## Homo sapiens VCPKMT Protein N-lysine methyltransferase METTL21D

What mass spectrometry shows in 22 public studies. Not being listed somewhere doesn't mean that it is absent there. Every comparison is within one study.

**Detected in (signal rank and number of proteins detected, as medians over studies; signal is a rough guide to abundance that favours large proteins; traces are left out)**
- blastocyst; rank 2500 of 5800 (1 study)
- IMR-90 cells; rank 3100 of 7500 (1 study)
- 2-cell embryo; rank 3000 of 6100 (1 study)
- germinal vesicle oocytes; rank 3100 of 6000 (1 study)
- mammary epithelial and breast cancer cell lines; rank 3000 of 4300 (1 study)
- GP2d cells; rank 4000 of 6200 (1 study)
- cancer cell lines; rank 4400 of 7300 (1 study)
- skin organoid epidermis; rank 4600 of 7100 (1 study)
- PC-3 cells; rank 5400 of 9000 (1 study)
- Merkel cell carcinoma xenograft tumor (Homo sapiens with Mus musculus); rank 5900 of 11000 (1 study)
- HCT116 cells; rank 6900 of 11000 (1 study)
- NCI-H660 cells; rank 6500 of 9500 (1 study)
- LS180 cells; rank 7600 of 11000 (1 study)
- Huh7 cells; rank 7600 of 11000 (1 study)

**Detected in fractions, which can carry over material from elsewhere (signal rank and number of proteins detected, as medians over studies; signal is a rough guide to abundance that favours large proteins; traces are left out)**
- IMR-90 cells, soluble fraction; rank 820 of 7100 (1 study)
- brain white matter, myelin; rank 1300 of 4600 (1 study)

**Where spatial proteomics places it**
- cytosol; HEK293 cells, iNeurons
- cytosol, including cytoskeleton; MCF7 cells

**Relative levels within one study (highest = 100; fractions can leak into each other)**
- MCF7 cells 100, LCC2 cells 81, BT-549 cells 69, HCC1954 cells 65, down to HCC1187 cells 49

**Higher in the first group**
- 10-week cortical organoids differentiated from human induced pluripotent stem cells vs human induced pluripotent stem cells (UCLiOO017-A-1 line); cortical organoids (IDMA medium) vs undifferentiated iPSCs: 3-fold (n=3)
- 10-week cortical organoids differentiated from human induced pluripotent stem cells vs human induced pluripotent stem cells (UCLiOO017-A-1 line); cortical organoids (BrainPhys medium) vs undifferentiated iPSCs: 3.8-fold (n=3)
- human HCT116 cells with auxin-inducible degron-tagged UPF1; auxin-induced UPF1 depletion (18 h) vs DMSO: 1.6-fold (n=5)
- human iPSC-derived cells carrying doxycycline-inducible NGN2, cultured feeder-free; day 7 of neuronal induction vs undifferentiated iPSCs: 2.8-fold (n=3)
- human iPSC-derived cells carrying doxycycline-inducible NGN2, cultured feeder-free; day 14 of neuronal induction vs undifferentiated iPSCs: 3.8-fold (n=3)
- human KOLF2.1J iPSCs differentiated into neurons in culture; day 3 of neuronal differentiation vs undifferentiated iPSCs: 1.7-fold (n=5)
- human KOLF2.1J iPSCs differentiated into neurons in culture; day 7 of neuronal differentiation vs undifferentiated iPSCs: 1.7-fold (n=5)
- human KOLF2.1J iPSCs differentiated into neurons in culture; day 10 of neuronal differentiation vs undifferentiated iPSCs: 2.5-fold (n=5)
- human KOLF2.1J iPSCs differentiated into neurons in culture; day 14 of neuronal differentiation vs undifferentiated iPSCs: 2.7-fold (n=5); this study has 2 more such comparisons
- human MCF7 breast cancer cells; long-term estrogen-deprived (LTED) cells in their own estrogen-free medium vs parental cells in normal medium: 1.7-fold (n=3)
- human MCF7 breast cancer cells; long-term estrogen deprivation vs parental regular medium: 1.6-fold (n=3)

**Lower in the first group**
- human A431 epidermoid carcinoma cells; gefitinib (48 h) vs untreated, both with control siRNA: 1.3-fold (n=3)

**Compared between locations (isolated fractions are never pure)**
- Homo sapiens CD4+ T cells; nucleus vs cytosol, resting cells: 3.1-fold lower (n=3)
- Homo sapiens CD4+ T cells; membrane/organelle fraction vs cytosol, resting cells: 2.5-fold lower (n=3)